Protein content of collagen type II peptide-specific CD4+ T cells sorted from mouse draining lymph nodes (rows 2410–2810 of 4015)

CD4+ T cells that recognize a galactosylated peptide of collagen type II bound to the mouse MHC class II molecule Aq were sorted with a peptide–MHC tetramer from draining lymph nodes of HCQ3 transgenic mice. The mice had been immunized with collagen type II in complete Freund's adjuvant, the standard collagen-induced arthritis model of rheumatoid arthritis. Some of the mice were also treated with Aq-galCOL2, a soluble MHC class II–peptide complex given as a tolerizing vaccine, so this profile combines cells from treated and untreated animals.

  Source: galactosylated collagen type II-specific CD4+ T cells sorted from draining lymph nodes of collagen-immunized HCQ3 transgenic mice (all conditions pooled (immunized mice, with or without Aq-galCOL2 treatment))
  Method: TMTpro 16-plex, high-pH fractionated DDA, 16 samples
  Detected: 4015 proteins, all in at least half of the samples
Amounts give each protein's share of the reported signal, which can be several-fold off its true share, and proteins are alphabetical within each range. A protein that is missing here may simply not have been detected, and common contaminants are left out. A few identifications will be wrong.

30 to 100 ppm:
  Aarsd1 Alanyl-tRNA editing protein Aarsd1
  Acad8 Isobutyryl-CoA dehydrogenase, mitochondrial
  Adh1 Alcohol dehydrogenase 1
  Agps Alkyldihydroxyacetonephosphate synthase, peroxisomal
  Akr1e2 1,5-anhydro-D-fructose reductase
  Aldh16a1 Aldehyde dehydrogenase family 16 member A1
  Alms1 Centrosome-associated protein ALMS1
  Angel2 Protein angel homolog 2
  Ankmy2 Ankyrin repeat and MYND domain-containing protein 2
  Ankrd17 Ankyrin repeat domain-containing protein 17
  Apoo MICOS complex subunit Mic26
  Arhgef7 Rho guanine nucleotide exchange factor 7
  Arih2 E3 ubiquitin-protein ligase ARIH2
  Arl3 ADP-ribosylation factor-like protein 3
  Atad1 Outer mitochondrial transmembrane helix translocase
  Atf7ip Activating transcription factor 7-interacting protein 1
  Atp6v1h V-type proton ATPase subunit H
  Bcl2l13 Bcl-2-like protein 13
  Brcc3 Lys-63-specific deubiquitinase BRCC36
  Brd8 Bromodomain-containing protein 8
  Btaf1 B-TFIID TATA-box binding protein associated factor 1
  Cdc40 Pre-mRNA-processing factor 17
  Cdk5rap3 CDK5 regulatory subunit-associated protein 3
  Chd1 Chromodomain-helicase-DNA-binding protein 1
  Chmp5 Charged multivesicular body protein 5
  Cltb Clathrin light chain B
  Cnot2 CCR4-NOT transcription complex subunit 2
  Col1a2 Collagen alpha-2(I) chain
  Cpne3 Copine-3
  Cr1l Complement component receptor 1-like protein
  Creb1 Cyclic AMP-responsive element-binding protein 1
  Csnk1a1 Casein kinase I isoform alpha
  Dad1 Dolichyl-diphosphooligosaccharide--protein glycosyltransferase subunit DAD1
  Ddx10 Probable ATP-dependent RNA helicase DDX10
  Ddx52 Probable ATP-dependent RNA helicase DDX52
  Dhx30 ATP-dependent RNA helicase DHX30
  Dnajc10 DnaJ homolog subfamily C member 10
  Dnajc5 DnaJ homolog subfamily C member 5
  Dpp9 Dipeptidyl peptidase 9
  Drg1 Developmentally-regulated GTP-binding protein 1
  Dtd2 D-aminoacyl-tRNA deacylase 2
  Dync1i2 Cytoplasmic dynein 1 intermediate chain 2
  Dyrk1a/Dyrk1b Dual specificity tyrosine-phosphorylation-regulated kinase 1A
  Ecsit Evolutionarily conserved signaling intermediate in Toll pathway, mitochondrial
  Eif1 Eukaryotic translation initiation factor 1
  Eipr1 EARP and GARP complex-interacting protein 1
  Emc4 ER membrane protein complex subunit 4
  Emc8 ER membrane protein complex subunit 8
  Eny2 Transcription and mRNA export factor ENY2
  Ep400 E1A-binding protein p400
  Exoc8 Exocyst complex component 8
  Exosc4 Exosome complex component RRP41
  Ezh2 Histone-lysine N-methyltransferase EZH2
  Far1 Fatty acyl-CoA reductase 1
  Fkbp2 Peptidyl-prolyl cis-trans isomerase FKBP2
  Flad1 FAD synthase
  Fmr1 Fragile X messenger ribonucleoprotein 1
  Fryl FRY like transcription coactivator
  Fundc2 FUN14 domain-containing protein 2
  Fxn Frataxin, mitochondrial
  Galm Galactose mutarotase
  Gapvd1 GTPase-activating protein and VPS9 domain-containing protein 1
  Gigyf2 GRB10-interacting GYF protein 2
  Gmeb1 Glucocorticoid modulatory element-binding protein 1
  Gtf3c1 General transcription factor 3C polypeptide 1
  Gtf3c5 General transcription factor 3C polypeptide 5
  Gyg1 Glycogenin-1
  H2bc21 Histone H2B type 2-E
  Hibadh 3-hydroxyisobutyrate dehydrogenase, mitochondrial
  Ifi35 Interferon-induced 35 kDa protein homolog
  Ifih1 Interferon-induced helicase C domain-containing protein 1
  Ighg/Ighg2a Ig gamma-2A chain C region secreted form
  Ints10 Integrator complex subunit 10
  Ipo9 Importin-9
  Irag2 Inositol 1,4,5-triphosphate receptor associated 2
  Irf3 Interferon regulatory factor 3
  Isg20 Interferon-stimulated gene 20 kDa protein
  Itgb7 Integrin beta-7
  Jak3 Tyrosine-protein kinase JAK3
  Kat7 Histone acetyltransferase KAT7
  Kras/Hras/Nras GTPase KRas
  Las1l Ribosomal biogenesis protein LAS1L
  Lemd3 Inner nuclear membrane protein Man1
  Lpcat3 Lysophospholipid acyltransferase 5
  Lrch4 Leucine-rich repeat and calponin homology domain-containing protein 4
  Map1s Microtubule-associated protein 1S
  Mcm3ap Germinal-center associated nuclear protein
  Mecr Enoyl-[acyl-carrier-protein] reductase, mitochondrial
  Med24 Mediator of RNA polymerase II transcription subunit 24
  Men1 Menin
  Mettl3 N(6)-adenosine-methyltransferase catalytic subunit METTL3
  Mob4 MOB-like protein phocein
  Mov10 Putative helicase MOV-10
  Mrpl16 Large ribosomal subunit protein uL16m
  Mrpl58 Large ribosomal subunit protein mL62
  Mrps10 Small ribosomal subunit protein uS10m
  Mrps11 Small ribosomal subunit protein uS11m
  Mrps23 Small ribosomal subunit protein mS23
  Mrps35 Small ribosomal subunit protein mS35
  Msi2 RNA-binding protein Musashi homolog 2
  Mtch2 Mitochondrial carrier homolog 2
  Mtdh Protein LYRIC
  Mtpn Myotrophin
  Mycbp2 E3 ubiquitin-protein ligase MYCBP2
  Nbeal2 Neurobeachin-like protein 2
  Ncbp2 Nuclear cap-binding protein subunit 2
  Nceh1 Neutral cholesterol ester hydrolase 1
  Ndrg3 Protein NDRG3
  Ndufa13 NADH dehydrogenase [ubiquinone] 1 alpha subcomplex subunit 13
  Ndufb4 NADH dehydrogenase [ubiquinone] 1 beta subcomplex subunit 4
  Ndufb8 NADH dehydrogenase [ubiquinone] 1 beta subcomplex subunit 8, mitochondrial
  Nemf Ribosome quality control complex subunit NEMF
  Nfyb Nuclear transcription factor Y subunit beta
  Nhlrc2 NHL repeat-containing protein 2
  Noc3l Nucleolar complex protein 3 homolog
  Nrm Nurim
  Nvl Nuclear valosin-containing protein-like
  Pacs1 Phosphofurin acidic cluster sorting protein 1
  Pals2 Protein PALS2
  Papss1 Bifunctional 3'-phosphoadenosine 5'-phosphosulfate synthase 1
  Parvg Gamma-parvin
  Pdcd5 Programmed cell death protein 5
  Pigs GPI-anchor transamidase component PIGS
  Pigt GPI-anchor transamidase component PIGT
  Pip4k2c Phosphatidylinositol 5-phosphate 4-kinase type-2 gamma
  Plgrkt Plasminogen receptor (KT)
  Pold2 DNA polymerase delta subunit 2
  Polr1c DNA-directed RNA polymerases I and III subunit RPAC1
  Ppa2 Inorganic pyrophosphatase 2, mitochondrial
  Ppip5k2 Inositol hexakisphosphate and diphosphoinositol-pentakisphosphate kinase 2
  Ppm1b Protein phosphatase 1B
  Ppp1r11 E3 ubiquitin-protein ligase PPP1R11
  Ppp2r5a Serine/threonine-protein phosphatase 2A 56 kDa regulatory subunit alpha isoform
  Ppp3cb Serine/threonine-protein phosphatase 2B catalytic subunit beta isoform
  Prkaa1 5'-AMP-activated protein kinase catalytic subunit alpha-1
  Prkch Protein kinase C eta type
  Prrc2a Protein PRRC2A
  Psd4 PH and SEC7 domain-containing protein 4
  Psmb6 Proteasome subunit beta type-6
  Psmg2 Proteasome assembly chaperone 2
  Ptgr2 Prostaglandin reductase 2
  Ptp4a2 Protein tyrosine phosphatase type IVA 2
  Ptrh2 Peptidyl-tRNA hydrolase 2, mitochondrial
  Pts 6-pyruvoyl tetrahydrobiopterin synthase
  Rab37 Ras-related protein Rab-37
  Rala/Ralb Ras-related protein Ral-A
  Rassf5 Ras association domain-containing protein 5
  Rbck1 RanBP-type and C3HC4-type zinc finger-containing protein 1
  Rbpj Recombining binding protein suppressor of hairless
  Rnf2 E3 ubiquitin-protein ligase RING2
  rp9 Retinitis pigmentosa 9 protein homolog
  Rps19bp1 Active regulator of SIRT1
  Rrp15 RRP15-like protein
  Rufy1 RUN and FYVE domain-containing protein 1
  Sap30 Histone deacetylase complex subunit SAP30
  Sap30l Histone deacetylase complex subunit SAP30L
  Scly Selenocysteine lyase
  Sephs1 Selenide, water dikinase 1
  Sfn 14-3-3 protein sigma
  Sgsh Heparan N-sulfatase
  Sgta Small glutamine-rich tetratricopeptide repeat-containing protein alpha
  Shoc2 Leucine-rich repeat protein SHOC-2
  Sidt2 SID1 transmembrane family member 2
  Skap2 Src kinase-associated phosphoprotein 2
  Slc28a2 Sodium/nucleoside cotransporter 2
  Slc4a1ap Solute carrier family 4 (anion exchanger), member 1, adaptor protein
  Snf8 Vacuolar-sorting protein SNF8
  Sp3 Transcription factor Sp3
  Spen Msx2-interacting protein
  Stat2 Signal transducer and activator of transcription 2
  Stat4 Signal transducer and activator of transcription 4
  Stat5b Signal transducer and activator of transcription 5B
  Sts Steryl-sulfatase
  Svil Supervillin
  Taco1 Translational activator of cytochrome c oxidase 1
  Taf6 Transcription initiation factor TFIID subunit 6
  Tbrg4 FAST kinase domain-containing protein 4
  Tial1 Nucleolysin TIAR
  Tm9sf2 Transmembrane 9 superfamily member 2
  Tmed5 Transmembrane emp24 domain-containing protein 5
  Tomm22 Mitochondrial import receptor subunit TOM22 homolog
  Tram1 Translocating chain-associated membrane protein 1
  Trappc4 Trafficking protein particle complex subunit 4
  Trappc9 Trafficking protein particle complex subunit 9
  Trim33 E3 ubiquitin-protein ligase TRIM33
  Trmt61a tRNA (adenine(58)-N(1))-methyltransferase catalytic subunit TRMT61A
  Tsg101 Tumor susceptibility gene 101 protein
  Ubxn6 UBX domain-containing protein 6
  Usp24 Ubiquitin carboxyl-terminal hydrolase 24
  Vamp3 Vesicle-associated membrane protein 3
  Vars2 Valine--tRNA ligase, mitochondrial
  Vps13a Intermembrane lipid transfer protein VPS13A
  Vps72 Vacuolar protein sorting-associated protein 72 homolog
  Wars2 Tryptophan--tRNA ligase, mitochondrial
  Washc5 WASH complex subunit 5
  Wdr33 pre-mRNA 3' end processing protein WDR33
  Ythdf2 YTH domain-containing family protein 2
  Zfp184 Zinc finger protein 184

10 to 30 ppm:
  Aatf Protein AATF
  Abcf3 ATP-binding cassette sub-family F member 3
  Abr Active breakpoint cluster region-related protein
  Adam10 Disintegrin and metalloproteinase domain-containing protein 10
  Aldh1a7 Aldehyde dehydrogenase, cytosolic 1
  Alg5 Dolichyl-phosphate beta-glucosyltransferase
  Ap1g2 AP-1 complex subunit gamma-like 2
  Apool MICOS complex subunit Mic27
  Arhgap27 Rho GTPase-activating protein 27
  Atp11b Phospholipid-transporting ATPase IF
  Atp13a1 Endoplasmic reticulum transmembrane helix translocase
  Atp6v0d1 V-type proton ATPase subunit d 1
  Atp6v1e1 V-type proton ATPase subunit E 1
  Bcl7b B-cell CLL/lymphoma 7 protein family member B
  Bop1 Ribosome biogenesis protein BOP1
  Brd1 Bromodomain-containing protein 1
  Bysl Bystin
  Camk1d Calcium/calmodulin-dependent protein kinase type 1D
  Cdc16 Cell division cycle protein 16 homolog
  Cdc23 Cell division cycle protein 23 homolog
  Cebpz CCAAT/enhancer-binding protein zeta
  Cenpv Centromere protein V
  Cept1 Choline/ethanolaminephosphotransferase 1
  Champ1 Chromosome alignment-maintaining phosphoprotein 1
  Chmp2b Charged multivesicular body protein 2b
  Cnot3 CCR4-NOT transcription complex subunit 3
  Cnot6l CCR4-NOT transcription complex subunit 6-like
  Cntrl Centriolin
  Coa7 Cytochrome c oxidase assembly factor 7
  Cpsf4 Cleavage and polyadenylation specificity factor subunit 4
  Crebbp Histone lysine acetyltransferase CREBBP
  Crocc Rootletin
  Csad Cysteine sulfinic acid decarboxylase
  Ctdspl2 CTD small phosphatase-like protein 2
  Ctsw Cathepsin W
  Cwf19l1 CWF19-like protein 1
  Cyb5a Cytochrome b5
  Dcaf13 DDB1- and CUL4-associated factor 13
  Dcp1a mRNA-decapping enzyme 1A
  Dimt1 Dimethyladenosine transferase
  Dynlrb1 Dynein light chain roadblock-type 1
  Eif2b5 Translation initiation factor eIF2B subunit epsilon
  Eif3j1/Eif3j2 Eukaryotic translation initiation factor 3 subunit J-A
  Emc2 ER membrane protein complex subunit 2
  Eml2 Echinoderm microtubule-associated protein-like 2
  Eml3 Echinoderm microtubule-associated protein-like 3
  Endod1 Endonuclease domain-containing 1 protein
  Enoph1 Enolase-phosphatase E1
  Entpd5 Ectonucleoside triphosphate diphosphohydrolase 5
  Etv6 Transcription factor ETV6
  Fgfr1op2 FGFR1 oncogene partner 2 homolog
  Fkbp8 Peptidyl-prolyl cis-trans isomerase FKBP8
  Foxp1 Forkhead box protein P1
  Gcat 2-amino-3-ketobutyrate coenzyme A ligase, mitochondrial
  Gcdh Glutaryl-CoA dehydrogenase, mitochondrial
  Gfm1 Elongation factor G, mitochondrial
  Ggh Gamma-glutamyl hydrolase
  Gid8 Glucose-induced degradation protein 8 homolog
  Gmip GEM-interacting protein
  Golga5 Golgin subfamily A member 5
  Golph3l Golgi phosphoprotein 3-like
  Gpkow G-patch domain and KOW motifs-containing protein
  Gzma Granzyme A
  Hbb-b1/Hbb-b2 Hemoglobin subunit beta-1
  Hdhd3 Haloacid dehalogenase-like hydrolase domain-containing protein 3
  Hgs Hepatocyte growth factor-regulated tyrosine kinase substrate
  Hmbs Porphobilinogen deaminase
  Hmg20a High mobility group protein 20A
  Hmgn1 Non-histone chromosomal protein HMG-14
  Igbp1 Immunoglobulin-binding protein 1
  Ints12 Integrator complex subunit 12
  Ints5 Integrator complex subunit 5
  Ints9 Integrator complex subunit 9
  Jak1 Tyrosine-protein kinase JAK1
  Kmt2b Histone-lysine N-methyltransferase 2B
  Lamtor1 Ragulator complex protein LAMTOR1
  Llph Protein LLP homolog
  Malt1 Mucosa-associated lymphoid tissue lymphoma translocation protein 1 homolog
  Man1a1 Mannosyl-oligosaccharide 1,2-alpha-mannosidase IA
  Map2k2 Dual specificity mitogen-activated protein kinase kinase 2
  Map2k4 Dual specificity mitogen-activated protein kinase kinase 4
  Mbd1 Methyl-CpG-binding domain protein 1
  Mcpt4 Mast cell protease 4
  Med17 Mediator of RNA polymerase II transcription subunit 17
  Metap1 Methionine aminopeptidase 1
  Mrpl24 Large ribosomal subunit protein uL24m
  Mrpl53 Large ribosomal subunit protein mL53
  Mrps16 Small ribosomal subunit protein bS16m
  Mrps28 Small ribosomal subunit protein bS1m
  Mrps30 Large ribosomal subunit protein mL65
  Mtmr9 Myotubularin-related protein 9
  Mtor Serine/threonine-protein kinase mTOR
  Mtr Methionine synthase
  Nadk2 NAD kinase 2, mitochondrial
  Naxd ATP-dependent (S)-NAD(P)H-hydrate dehydratase
  Nccrp1 F-box only protein 50
  Nelfcd Negative elongation factor D
  Nfatc2ip NFATC2-interacting protein
  Nhp2 H/ACA ribonucleoprotein complex subunit 2
  Nifk MKI67 FHA domain-interacting nucleolar phosphoprotein
  Nqo2 Ribosyldihydronicotinamide dehydrogenase [quinone]
  Nrf1 Nrf1 protein
  Nubp1 Cytosolic Fe-S cluster assembly factor NUBP1
  Nup54 Nuclear pore complex protein Nup54
  Pam16 Mitochondrial import inner membrane translocase subunit TIM16
  Pc Pyruvate carboxylase, mitochondrial
  Pdp1 [Pyruvate dehydrogenase [acetyl-transferring]]-phosphatase 1, mitochondrial
  Pef1 Peflin
  Phf14 PHD finger protein 14
  Picalm Phosphatidylinositol-binding clathrin assembly protein
  Pigk GPI-anchor transamidase
  Plpp6 Polyisoprenoid diphosphate/phosphate phosphohydrolase PLPP6
  Pold1 DNA polymerase delta catalytic subunit
  Pold3 DNA polymerase delta subunit 3
  Polr2h DNA-directed RNA polymerases I, II, and III subunit RPABC3
  Ppp1r9b Neurabin-2
  Ppp2r1b Serine/threonine-protein phosphatase 2A 65 kDa regulatory subunit A beta isoform
  Ppp4c Serine/threonine-protein phosphatase 4 catalytic subunit
  Pptc7 Protein phosphatase PTC7 homolog
  Prim1 DNA primase small subunit
  Prim2 DNA primase large subunit
  Prkag1 5'-AMP-activated protein kinase subunit gamma-1
  Prkcd Protein kinase C delta type
  Prorsd1 Prolyl-tRNA synthetase associated domain-containing protein 1
  Psap Prosaposin
  Q8VE95 UPF0598 protein C8orf82 homolog
  Rab22a Ras-related protein Rab-22A
  Rb1 Retinoblastoma-associated protein
  Rdh12 Retinol dehydrogenase 12
  Rfc1 Replication factor C subunit 1
  Rfc2 Replication factor C subunit 2
  Rgs14 Regulator of G-protein signaling 14
  Rgs19 Regulator of G-protein signaling 19
  Rgs3 Regulator of G-protein signaling 3
  Rhof Rho-related GTP-binding protein RhoF
  Rhoh Rho-related GTP-binding protein RhoH
  Ripk3 Receptor-interacting serine/threonine-protein kinase 3
  Rock2 Rho-associated protein kinase 2
  Rp2 Protein XRP2
  Rpl7l1 Large ribosomal subunit protein uL30-like 1
  Rpp30 Ribonuclease P protein subunit p30
  Rsf1 Remodeling and spacing factor 1
  Rtf2 Replication termination factor 2
  S100a14 Protein S100-A14
  Sar1a Small COPII coat GTPase SAR1A
  Scaf1 Splicing factor, arginine/serine-rich 19
  Sec63 Translocation protein SEC63 homolog
  Setd7 Histone-lysine N-methyltransferase SETD7
  Setdb1 Histone-lysine N-methyltransferase SETDB1
  Siae Sialate O-acetylesterase
  Slc4a1 Band 3 anion transport protein
  Slirp SRA stem-loop-interacting RNA-binding protein, mitochondrial
  Smad3 Mothers against decapentaplegic homolog 3
  Smc5 Structural maintenance of chromosomes protein 5
  Sp2 Transcription factor Sp2
  Sp4 Transcription factor Sp4
  Sppl2a Signal peptide peptidase-like 2A
  Srp9 Signal recognition particle 9 kDa protein
  Ssbp1 Single-stranded DNA-binding protein, mitochondrial
  Ssr4 Translocon-associated protein subunit delta
  Sugp1 SURP and G-patch domain-containing protein 1
  Surf4 Surfeit locus protein 4
  Syf2 Pre-mRNA-splicing factor SYF2
  Synpo Synaptopodin
  Taf4 TATA-box binding protein associated factor 4
  Tapt1 Transmembrane anterior posterior transformation protein 1
  Tbc1d13 TBC1 domain family member 13
  Tcirg1 V-type proton ATPase subunit a
  Tex30 Testis-expressed protein 30
  Thoc3 THO complex subunit 3
  Timm17b Mitochondrial import inner membrane translocase subunit Tim17-B
  Tmem209 Transmembrane protein 209
  Tmx4 Thioredoxin-related transmembrane protein 4
  Traf2 TNF receptor-associated factor 2
  Trex1 Three-prime repair exonuclease 1
  Trim12c Tripartite motif-containing 12C
  Trmt2a tRNA (uracil-5-)-methyltransferase homolog A
  Trp53i11 Tumor protein p53-inducible protein 11
  Trp53rkb non-specific serine/threonine protein kinase
  Tsc22d4 TSC22 domain family protein 4
  Txk Tyrosine-protein kinase TXK
  Txndc5 Thioredoxin domain-containing protein 5
  Ube2e1 Ubiquitin-conjugating enzyme E2 E1
  Ube2g1 Ubiquitin-conjugating enzyme E2 G1
  Ublcp1 Ubiquitin-like domain-containing CTD phosphatase 1
  Ubp1 Upstream-binding protein 1
  Ubqln4 Ubiquilin-4
  Upf2 Regulator of nonsense transcripts 2
  Uqcrh Cytochrome b-c1 complex subunit 6, mitochondrial
  Utp14a U3 small nucleolar RNA-associated protein 14 homolog A
  Vamp7 Vesicle-associated membrane protein 7
  Wac WW domain-containing adapter protein with coiled-coil
  Wdr26 WD repeat-containing protein 26
  Wdr4 tRNA (guanine-N(7)-)-methyltransferase non-catalytic subunit WDR4
  Wrnip1 ATPase WRNIP1
  Xdh Xanthine dehydrogenase/oxidase
  Zfp512b Zinc finger protein 512B
  Zmynd8 Zinc finger, MYND-type containing 8
  Znf326 DBIRD complex subunit ZNF326
  Znf740 Zinc finger protein 740
  Znf800 Zinc finger protein 800
  Znf830 Zinc finger protein 830
  Znf865 Zinc finger protein 865